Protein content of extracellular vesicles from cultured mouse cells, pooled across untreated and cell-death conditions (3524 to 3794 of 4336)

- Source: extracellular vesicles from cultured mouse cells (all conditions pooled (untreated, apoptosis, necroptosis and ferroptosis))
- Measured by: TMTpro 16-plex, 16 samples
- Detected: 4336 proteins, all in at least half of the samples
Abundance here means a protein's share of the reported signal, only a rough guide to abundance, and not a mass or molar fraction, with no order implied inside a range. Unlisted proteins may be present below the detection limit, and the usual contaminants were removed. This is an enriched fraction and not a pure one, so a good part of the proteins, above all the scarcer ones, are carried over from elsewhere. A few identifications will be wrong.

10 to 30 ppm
Gene	Protein name	Annotated in
2410002F23Rik	RIKEN cDNA 2410002F23 gene	
Abt1	Activator of basal transcription 1	nucleus and nucleolus
Acap2	Arf-GAP with coiled-coil, ANK repeat and PH domain-containing protein 2	endosome membrane and cell membrane
Acot9/Acot10	Acyl-coenzyme A thioesterase 9, mitochondrial	mitochondrion
Acsl5	Long-chain-fatty-acid--CoA ligase 5	mitochondrion and endoplasmic reticulum
Adar	Double-stranded RNA-specific adenosine deaminase	cytoplasm and nucleus
Akap11	A kinase anchor protein 11	
Alkbh5	RNA demethylase ALKBH5	nucleus
Ankle2	Ankyrin repeat and LEM domain-containing protein 2	endoplasmic reticulum
Ankmy2	Ankyrin repeat and MYND domain-containing protein 2	cell projection and cilium
Antxr2	Anthrax toxin receptor 2	membrane
Ap5m1	AP-5 complex subunit mu-1	cytoplasm and cytosol
Apaf1	Apoptotic protease-activating factor 1	cytoplasm
Api5	Apoptosis inhibitor 5	nucleus and cytoplasm
Aptx	Aprataxin	nucleus and nucleoplasm
Arhgap12	Rho GTPase-activating protein 12	
Arih1	E3 ubiquitin-protein ligase ARIH1	cytoplasm and nucleus
Armh3	Armadillo-like helical domain-containing protein 3	Golgi and cytoplasm
Atad1	Outer mitochondrial transmembrane helix translocase	mitochondrion and peroxisome
Atp13a1	Endoplasmic reticulum transmembrane helix translocase	endoplasmic reticulum
Atp5f1c	ATP synthase F(1) complex subunit gamma, mitochondrial	mitochondrion
Atr	Serine/threonine-protein kinase ATR	nucleus and chromosome
Aurka	Aurora kinase A	cytoplasm and cytoskeleton
B3galt6	Beta-1,3-galactosyltransferase 6	Golgi
Babam1	BRISC and BRCA1-A complex member 1	cytoplasm and nucleus
Bach1	Transcription regulator protein BACH1	nucleus
Bax	Apoptosis regulator BAX	mitochondrion and cytoplasm
Bbs4	BBSome complex member BBS4	cytoplasm and cytoskeleton
Bbs7	BBSome complex member BBS7	cell projection and cilium membrane
Bcl2l13	Bcl-2-like protein 13	mitochondrion
Bloc1s5	Biogenesis of lysosome-related organelles complex 1 subunit 5	
Brap	BRCA1-associated protein	cytoplasm
Brcc3	Lys-63-specific deubiquitinase BRCC36	nucleus and cytoplasm
C1galt1	Glycoprotein-N-acetylgalactosamine 3-beta-galactosyltransferase 1	membrane
C2cd5	C2 domain-containing protein 5	cytoplasmic vesicle membrane and cytoplasm
Casc3	Protein CASC3	cytoplasm and perinuclear region
Ccdc126	Coiled-coil domain-containing protein 126	secreted
Ccdc6	Coiled-coil domain-containing protein 6	cytoplasm and cytoskeleton
Ccdc86	Coiled-coil domain-containing protein 86	nucleus and chromosome
Ccdc9	Coiled-coil domain-containing protein 9	
Ccnd1	G1/S-specific cyclin-D1	nucleus and cytoplasm
Ccnt1	Cyclin-T1	nucleus
Ccs	Copper chaperone for superoxide dismutase	cytoplasm
Cd302	CD302 antigen	membrane and cell projection
Cd80	T-lymphocyte activation antigen CD80	cell membrane
Chuk	Inhibitor of nuclear factor kappa-B kinase subunit alpha	cytoplasm and nucleus
Cisd2	CDGSH iron-sulfur domain-containing protein 2	endoplasmic reticulum and mitochondrion
Cldn12	Claudin-12	cell junction and tight junction
Clec2d/Clec2g	C-type lectin domain family 2 member D	cell membrane
Cmtm4	CKLF-like MARVEL transmembrane domain-containing protein 4	membrane
Cmtm7	CKLF-like MARVEL transmembrane domain-containing protein 7	membrane
Col17a1	Collagen alpha-1(XVII) chain	cell junction and hemidesmosome
Commd2	COMM domain-containing protein 2	cytoplasm
Cops4	COP9 signalosome complex subunit 4	cytoplasm and nucleus
Cops8	COP9 signalosome complex subunit 8	cytoplasm and nucleus
Cpq	Carboxypeptidase Q	endoplasmic reticulum and Golgi
Cpsf4	Cleavage and polyadenylation specificity factor subunit 4	nucleus
Csf1	Macrophage colony-stimulating factor 1	cell membrane and secreted
Csgalnact2	Chondroitin sulfate N-acetylgalactosaminyltransferase 2	Golgi
Csnk1e	Casein kinase I isoform epsilon	cytoplasm and nucleus
Ctsa	Lysosomal protective protein	lysosome
Cwf19l1	CWF19-like protein 1	
Dcaf1	DDB1- and CUL4-associated factor 1	cytoplasm and nucleus
Dcaf5	DDB1- and CUL4-associated factor 5	
Dcp1a	mRNA-decapping enzyme 1A	cytoplasm and p-body
Ddx52	Probable ATP-dependent RNA helicase DDX52	nucleus and nucleolus
Dglucy	D-glutamate cyclase, mitochondrial	mitochondrion
Dhrs4	Dehydrogenase/reductase SDR family member 4	peroxisome
Disp1	Protein dispatched homolog 1	membrane
Dph2	2-(3-amino-3-carboxypropyl)histidine synthase subunit 2	
Dtnbp1	Dysbindin	cytoplasm and cytoplasmic vesicle membrane
Dusp3	Dual specificity protein phosphatase 3	nucleus and cytoplasm
Dvl3	Segment polarity protein dishevelled homolog DVL-3	cytoplasm
Echs1	Enoyl-CoA hydratase, mitochondrial	mitochondrion
Edf1	Endothelial differentiation-related factor 1	cytoplasm and nucleus
Efcab7	EF-hand calcium-binding domain-containing protein 7	cell projection and cilium membrane
Eif2ak4	eIF-2-alpha kinase GCN2	cytoplasm
Eif2d	Eukaryotic translation initiation factor 2D	cytoplasm
Eif4enif1	Eukaryotic translation initiation factor 4E transporter	cytoplasm and nucleus
Eml1	Echinoderm microtubule-associated protein-like 1	cytoplasm and perinuclear region
Epm2aip1	EPM2A-interacting protein 1	endoplasmic reticulum
Erp29	Endoplasmic reticulum resident protein 29	endoplasmic reticulum and melanosome
Ext1	Exostosin-1	Golgi and endoplasmic reticulum
Fads3	Fatty acid desaturase 3	endoplasmic reticulum
Fam83d	Protein FAM83D	cytoplasm and cytoskeleton
Fam98c	Family with sequence similarity 98, member C	
Fem1b	Protein fem-1 homolog B	cytoplasm and nucleus
Fkbp8	Peptidyl-prolyl cis-trans isomerase FKBP8	mitochondrion
Fkbp9	Peptidyl-prolyl cis-trans isomerase FKBP9	endoplasmic reticulum
Fnip2	Folliculin-interacting protein 2	lysosome and cytoplasm
Foxk1	Forkhead box protein K1	nucleus and cytoplasm
Frk	Tyrosine-protein kinase FRK	cytoplasm and nucleus
Frmd4a/Frmd4b	FERM domain-containing protein 4A	cytoplasm and cytoskeleton
Fsaf1	40S small subunit processome assembly factor 1	chromosome and nucleus
Gcc1	GRIP and coiled-coil domain-containing protein 1	cytoplasm and Golgi
Gdap2	Ganglioside-induced differentiation-associated protein 2	
Gemin8	Gem-associated protein 8	nucleus and gem
Gimap8	GTPase IMAP family member 8	endoplasmic reticulum and Golgi
Gmip	GEM-interacting protein	
Gpn1	GPN-loop GTPase 1	cytoplasm and nucleus
Gpx7	Glutathione peroxidase 7	secreted
Grcc10	Protein C10	cytoplasm
Guk1	Guanylate kinase	photoreceptor inner segment and cytoplasm
Hcls1	Hematopoietic lineage cell-specific protein	mitochondrion
Hebp1	Heme-binding protein 1	cytoplasm
Heph	Hephaestin	basolateral cell membrane
Hmox1	Heme oxygenase 1	endoplasmic reticulum
Hmox2	Heme oxygenase 2	microsome membrane and endoplasmic reticulum
Hps6	BLOC-2 complex member HPS6	microsome membrane and cytoplasm
Htra2	Serine protease HTRA2, mitochondrial	mitochondrion
Il1r1	Interleukin-1 receptor type 1	membrane and cell membrane
Impact	Protein IMPACT	cytoplasm
Iqcb1	IQ calmodulin-binding motif-containing protein 1	cytoplasm and cytoskeleton
Isoc2a	Isochorismatase domain-containing protein 2A	cytoplasm and nucleus
Josd1	Josephin-1	cell membrane and cytoplasm
Katnb1	Katanin p80 WD40 repeat-containing subunit B1	cytoplasm and cytoskeleton
Kdm1a	Lysine-specific histone demethylase 1A	nucleus and chromosome
Kdm2a	Lysine-specific demethylase 2A	nucleus and nucleoplasm
Kiaa1549	UPF0606 protein KIAA1549	membrane and cell projection
Kifc1	Kinesin-like protein KIFC1	nucleus and cytoplasm
Klhl22	Kelch-like protein 22	cytoplasm and cytosol
Knop1	Lysine-rich nucleolar protein 1	nucleus and nucleolus
Kri1	Protein KRI1 homolog	
Lgalsl	Galectin-related protein	
Lsm14b	Protein LSM14 homolog B	cytoplasm and cytoplasmic ribonucleoprotein granule
Lxn	Latexin	cytoplasm
Lztr1	Leucine-zipper-like transcriptional regulator 1	endomembrane system and recycling endosome
Macrod1	ADP-ribose glycohydrolase MACROD1	nucleus
Mak16	Protein MAK16 homolog	nucleus and nucleolus
Map2k7	Dual specificity mitogen-activated protein kinase kinase 7	nucleus and cytoplasm
Map3k3	Mitogen-activated protein kinase kinase kinase 3	
Marf1	Meiosis regulator and mRNA stability factor 1	peroxisome
Mcrip2	MAPK regulated corepressor interacting protein 2	cytoplasm and stress granule
Meak7	MTOR-associated protein MEAK7	membrane and cytoplasm
Med14	Mediator of RNA polymerase II transcription subunit 14	nucleus
Med24	Mediator of RNA polymerase II transcription subunit 24	nucleus
Mepce	7SK snRNA methylphosphate capping enzyme	nucleus
Mettl5	rRNA N(6)-adenosine-methyltransferase METTL5	nucleus and presynapse
Mff	Mitochondrial fission factor	mitochondrion and peroxisome
Micall2	MICAL-like protein 2	cell membrane and cell junction
Mios	GATOR2 complex protein MIOS	lysosome
Mipep	Mitochondrial intermediate peptidase	mitochondrion
Mlst8	Target of rapamycin complex subunit LST8	lysosome and cytoplasm
Mmut	Methylmalonyl-CoA mutase, mitochondrial	mitochondrion and cytoplasm
Mndal	Myeloid cell nuclear differentiation antigen-like protein	nucleus
Morf4l2	Mortality factor 4-like protein 2	nucleus
Mpzl1	Myelin protein zero-like protein 1	membrane
Mtch1	Mitochondrial carrier homolog 1	mitochondrion
Mzt2	Mitotic-spindle organizing protein 2	cytoplasm and cytoskeleton
Naxd	ATP-dependent (S)-NAD(P)H-hydrate dehydratase	mitochondrion
Nck2	Cytoplasmic protein NCK2	cytoplasm and endoplasmic reticulum
Ndufa9	NADH dehydrogenase [ubiquinone] 1 alpha subcomplex subunit 9, mitochondrial	mitochondrion
Nectin2	Nectin-2	cell membrane
Nfat5	Nuclear factor of activated T-cells 5	nucleus and cytoplasm
Nfyc	Nuclear transcription factor Y subunit gamma	nucleus
Nhlrc2	NHL repeat-containing protein 2	cytoplasm and cytosol
Nkiras2	NF-kappa-B inhibitor-interacting Ras-like protein 2	cytoplasm
Nkrf	NF-kappa-B-repressing factor	nucleus and nucleolus
Nle1	Notchless protein homolog 1	nucleus and nucleolus
Nom1	Nucleolar MIF4G domain-containing protein 1	nucleus and nucleolus
Nostrin	Nostrin	cell membrane and cytoplasmic vesicle
Nr2f2/Nr2f1	COUP transcription factor 2	nucleus
Nup35	Nucleoporin NUP35	nucleus and nuclear pore complex
Nvl	Nuclear valosin-containing protein-like	nucleus and nucleolus
Pcdh19	Protocadherin-19	cell membrane
Pcdhb6	Protocadherin beta-6	cell membrane
Pdcd11	Protein RRP5 homolog	nucleus and nucleolus
Pear1	Platelet endothelial aggregation receptor 1	cell membrane and cell projection
Phb1	Prohibitin 1	mitochondrion and nucleus
Phf2	Lysine-specific demethylase PHF2	nucleus and nucleolus
Phpt1	14 kDa phosphohistidine phosphatase	cytoplasm
Pip4k2a	Phosphatidylinositol 5-phosphate 4-kinase type-2 alpha	cell membrane and nucleus
Pol	Retrovirus-related Pol polyprotein	
Pole	DNA polymerase epsilon catalytic subunit A	nucleus
Polr1g	DNA-directed RNA polymerase I subunit RPA34	nucleus and nucleolus
Ppil2	RING-type E3 ubiquitin-protein ligase PPIL2	nucleus
Ppm1h	Protein phosphatase 1H	nucleus and cytoplasm
Ppp1r37	Protein phosphatase 1 regulatory subunit 37	
Ppp2r1b	Serine/threonine-protein phosphatase 2A 65 kDa regulatory subunit A beta isoform	
Ppp6r3	Serine/threonine-protein phosphatase 6 regulatory subunit 3	cytoplasm and nucleus
Prelid1	PRELI domain-containing protein 1, mitochondrial	mitochondrion
Prkx	cAMP-dependent protein kinase catalytic subunit PRKX	cytoplasm and nucleus
Psd3	PH and SEC7 domain-containing protein 3	cell membrane and cell projection
Ptbp3	Polypyrimidine tract-binding protein 3	
Ptpn14	Tyrosine-protein phosphatase non-receptor type 14	cytoplasm and cytoskeleton
Ptrh2	Peptidyl-tRNA hydrolase 2, mitochondrial	mitochondrion
Q91V76	Ester hydrolase C11orf54 homolog	nucleus and cytoplasm
Rab43	Ras-related protein Rab-43	cytoplasmic vesicle and phagosome
Rabggta	Geranylgeranyl transferase type-2 subunit alpha	
Rabl2	Rab-like protein 2A	
Radil	Ras-associating and dilute domain-containing protein	
Ranbp9	Ran-binding protein 9	cytoplasm and cell membrane
Rars2	Probable arginine--tRNA ligase, mitochondrial	mitochondrion
Rbbp6	E3 ubiquitin-protein ligase RBBP6	nucleus and nucleolus
Rbm47	RNA-binding protein 47	nucleus and cytoplasm
Rbmx2	RNA-binding motif protein, X-linked 2	nucleus
Rdh13	Retinol dehydrogenase 13	mitochondrion
Relch	RAB11-binding protein RELCH	recycling endosome and Golgi
Rem1	GTP-binding protein REM 1	
Rnf141	RING finger protein 141	membrane
Rnf2/Ring1	E3 ubiquitin-protein ligase RING2	nucleus and cytoplasm
Rnf214	RING finger protein 214	
Rnf220	E3 ubiquitin-protein ligase Rnf220	cytoplasm and nucleus
Rock1	Rho-associated protein kinase 1	cytoplasm and cytoskeleton
Rpl7l1	Large ribosomal subunit protein uL30-like 1	
Rpp14	Ribonuclease P protein subunit p14	nucleus and nucleolus
Rps6ka4	Ribosomal protein S6 kinase alpha-4	nucleus
Rrp9	U3 small nucleolar RNA-interacting protein 2	nucleus and nucleolus
Rspry1	RING finger and SPRY domain-containing protein 1	secreted
Sema3c	Semaphorin-3C	secreted
Sgsm3	Small G protein signaling modulator 3	cytoplasm
Ska2	SKA complex subunit 2	cytoplasm and cytoskeleton
Slc38a10	Solute carrier family 38 member 10	membrane
Slc45a4	Solute carrier family 45 member 4	membrane
Smad3	Mothers against decapentaplegic homolog 3	cytoplasm and nucleus
Smap	Small acidic protein	
Snap29	Synaptosomal-associated protein 29	cytoplasm and Golgi
Snx15	Sorting nexin-15	cytoplasm and membrane
Sorbs1	Sorbin and SH3 domain-containing protein 1	cell junction and adherens junction
Spata31e3	Gene model 906, (NCBI)	
Spc25	Kinetochore protein Spc25	nucleus and chromosome
Spice1	Spindle and centriole-associated protein 1	cytoplasm and cytoskeleton
Spns1	Protein spinster homolog 1	lysosome
Srsf4	Serine/arginine-rich splicing factor 4	nucleus
Stag2/Stag1	Cohesin subunit SA-2	nucleus and chromosome
Stbd1	Starch-binding domain-containing protein 1	preautophagosomal structure membrane and endoplasmic reticulum
Tbcc	Tubulin-specific chaperone C	cytoplasm
Tbpl1	TATA box-binding protein-like 1	cytoplasm and nucleus
Telo2	Telomere length regulation protein TEL2 homolog	cytoplasm and membrane
Tex10	Testis-expressed protein 10	nucleus and nucleolus
Tex264	Testis-expressed protein 264 homolog	endoplasmic reticulum and cytoplasmic vesicle
Tex29	Testis-expressed protein 29	membrane
Tfcp2	Alpha-globin transcription factor CP2	nucleus
Tgfbr3	Transforming growth factor beta receptor type 3	cell membrane and secreted
Thoc5	THO complex subunit 5 homolog	nucleus and cytoplasm
Tlr2	Toll-like receptor 2	cell membrane and cytoplasmic vesicle
Tm7sf3	Transmembrane 7 superfamily member 3	cell membrane
Tmed5	Transmembrane emp24 domain-containing protein 5	endoplasmic reticulum and Golgi
Tmem127	Transmembrane protein 127	cell membrane and cytoplasm
Tpr	Nucleoprotein TPR	nucleus and nuclear pore complex
Tprg1l	Tumor protein p63-regulated gene 1-like protein	cytoplasmic vesicle and secretory vesicle
Trappc9	Trafficking protein particle complex subunit 9	Golgi and endoplasmic reticulum
Trir	Telomerase RNA component interacting RNase	
Tsku	Tsukushi	secreted
Ttc3	E3 ubiquitin-protein ligase TTC3	nucleus and cytoplasm
Tubgcp4	Gamma-tubulin complex component 4	cytoplasm and cytoskeleton
Tubgcp6	Gamma-tubulin complex component 6	cytoplasm and cytoskeleton
Twf2	Twinfilin-2	cytoplasm and cytoskeleton
Ube2h	Ubiquitin-conjugating enzyme E2 H	
Unc119	Protein unc-119 homolog A	cytoplasm and cytoskeleton
Unc93b1	Protein unc-93 homolog B1	endoplasmic reticulum and endosome
Usp32	Ubiquitin carboxyl-terminal hydrolase 32	Golgi
Usp48	Ubiquitin carboxyl-terminal hydrolase 48	cytoplasm and nucleus
Utp6	U3 small nucleolar RNA-associated protein 6 homolog	nucleus and nucleolus
Vps13b	Intermembrane lipid transfer protein VPS13B	recycling endosome membrane and cytoplasmic vesicle
Vps13d	Vacuolar protein sorting 13D	
Vps51	Vacuolar protein sorting-associated protein 51 homolog	Golgi and recycling endosome
Wdfy3	WD repeat and FYVE domain-containing protein 3	nucleus and cytoplasm
Wdr20	WD repeat-containing protein 20	cytoplasm and nucleus
Wdr41	WD repeat-containing protein 41	cytoplasm
Wwox	WW domain-containing oxidoreductase	cytoplasm and nucleus
Zbtb7a	Zinc finger and BTB domain-containing protein 7A	nucleus
Zc3h11a	Zinc finger CCCH domain-containing protein 11A	nucleus
Zc3h13	Zinc finger CCCH domain-containing protein 13	nucleus and nucleoplasm
Zcchc24	Zinc finger CCHC domain-containing protein 24	
Zdhhc21	Palmitoyltransferase ZDHHC21	Golgi and cell membrane
Zfpl1	Zinc finger protein-like 1	Golgi
Zmynd8	Zinc finger, MYND-type containing 8	
Znf512	Zinc finger protein 512	nucleus
Zng1	Zinc-regulated GTPase metalloprotein activator 1	nucleus
Znhit6	Box C/D snoRNA protein 1	